## Probable calcium-binding protein CML20 (CML20) in Arabidopsis thaliana [O82659]

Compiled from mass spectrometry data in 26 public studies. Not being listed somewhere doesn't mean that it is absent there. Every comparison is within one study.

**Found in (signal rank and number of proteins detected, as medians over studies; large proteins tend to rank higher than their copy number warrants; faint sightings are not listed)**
* cell suspension culture | no. 1400 of 4800 (1 study)
* whole plant | no. 1800 of 6500 (3 studies, 1100 to 4000)
* leaf epidermis | no. 1400 of 3700 (1 study)
* mature pollen | no. 1600 of 3700 (1 study)
* dry seed | no. 1400 of 2800 (1 study)
* root | no. 2500 of 7100 (4 studies, 1200 to 3500)
* cultured cells | no. 2400 of 5100 (2 studies, 1200 to 3600)
* leaf epidermis (Arabidopsis thaliana with Fusarium graminearum) | no. 2000 of 3600 (1 study)
* shoot | no. 2700 of 6000 (3 studies, 2600 to 4000)
* leaf | no. 2100 of 3300 (2 studies, 2000 to 2300)
* seedling | no. 2700 of 5000 (6 studies, 1200 to 3700)
* seed | no. 4100 of 7800 (1 study)

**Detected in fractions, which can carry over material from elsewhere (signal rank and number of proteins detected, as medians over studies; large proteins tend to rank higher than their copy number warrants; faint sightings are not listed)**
* seed, polysomes | no. 1300 of 5300 (1 study)
* seed, monosomes | no. 1500 of 6300 (1 study)

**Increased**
* phosphate vs phosphite [Arabidopsis thaliana suspension cell cultures]: 2× (n=4)
* heterozygous uS10c deletion vs wild type [3-day-old Arabidopsis thaliana seedlings]: 2.9× (n=3)
* bpg2 mutant with heterozygous uS10c deletion vs wild type [3-day-old Arabidopsis thaliana seedlings]: 2.8× (n=3)

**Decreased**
* 72 h white light vs 0 h (etiolated) [whole seedlings of Arabidopsis thaliana Col-0 grown 3 days in the dark]: 1.6× (n=3)
* 96 h white light vs 0 h (etiolated) [whole seedlings of Arabidopsis thaliana Col-0 grown 3 days in the dark]: 1.8× (n=3)
* nitrogen starvation vs control with nitrogen, in atg5 knockout [Arabidopsis thaliana plants]: 1.9× (n=4)
* carbon starvation vs control with carbon, in atg7 knockout [Arabidopsis thaliana plants]: 1.9× (n=4)
* nitrogen starvation vs control with nitrogen, in atg7 knockout [Arabidopsis thaliana plants]: 1.9× (n=4)
* nitrogen starvation vs control with nitrogen, in atg8 nine-gene mutant [Arabidopsis thaliana plants]: 1.7× (n=4)

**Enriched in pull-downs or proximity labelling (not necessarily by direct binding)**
* TurboID-ROP6 pull-down vs TurboID-YFP alone, both mock-treated [streptavidin pull-downs from 7-day-old Arabidopsis thaliana seedlings expressing TurboID-Venus-ROP6 vs streptavidin pull-downs from 7-day-old Arabidopsis thaliana seedlings expressing TurboID-YFP]: quantified only in ROP6 mock (n=3)

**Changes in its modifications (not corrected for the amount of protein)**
* K98 ubiquitination (K-ε-GG) (O82659): dexamethasone (10 µM, 6 h, VND7 induction) vs mock, in VND7-VP16-GR line [10-day-old Arabidopsis thaliana seedlings]: 2.7× higher (n=4)